**PIP 40:5**

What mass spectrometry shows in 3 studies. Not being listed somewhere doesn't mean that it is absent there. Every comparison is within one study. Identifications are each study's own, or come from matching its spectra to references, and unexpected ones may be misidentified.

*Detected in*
- A549-ACE2 cells (Homo sapiens) — 1 study
- brain (Mus musculus) — 1 study
- colon (Mus musculus) — 1 study
- heart (Mus musculus) — 1 study
- kidney (Mus musculus) — 1 study
- liver (Mus musculus) — 1 study
- lung (Mus musculus) — 1 study
- pancreas (Mus musculus) — 1 study
- skeletal muscle (Mus musculus) — 1 study
- small intestine (Mus musculus) — 1 study
- spleen (Mus musculus) — 1 study
- stomach (Mus musculus) — 1 study
- testis (Mus musculus) — 1 study
- white adipose tissue (Mus musculus) — 1 study
- embryonic fibroblasts (Mus musculus) — 1 study
- cerebral cortex (Mus musculus) — 1 study

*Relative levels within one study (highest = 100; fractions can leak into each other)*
- Mus musculus: lung 100, kidney 87, spleen 74, testis 65, down to white adipose tissue 9

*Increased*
- embryonic brain cortex of C57BL/6N mice | Mboat7 knockout vs heterozygous, at E11.5 | 2.9-fold (n=3)
- embryonic brain cortex of C57BL/6N mice | Mboat7 knockout vs heterozygous, at E12.5 | 2.7-fold (n=3)
- embryonic brain cortex of C57BL/6N mice | neural-specific (Sox1-Cre) Mboat7 knockout vs Sox1-Cre heterozygous, at E12.5 | 2.8-fold (n=4)
- embryonic brain cortex of C57BL/6N mice | Mboat7 knockout vs heterozygous, at E13.5 | 3.7-fold (n=6)
- embryonic brain cortex of C57BL/6N mice | neural-specific (Sox1-Cre) Mboat7 knockout vs Sox1-Cre heterozygous, at E13.5 | 3.7-fold (n=3)

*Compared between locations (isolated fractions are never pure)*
- Mus musculus | white adipose tissue vs liver | 5-fold lower (n=3)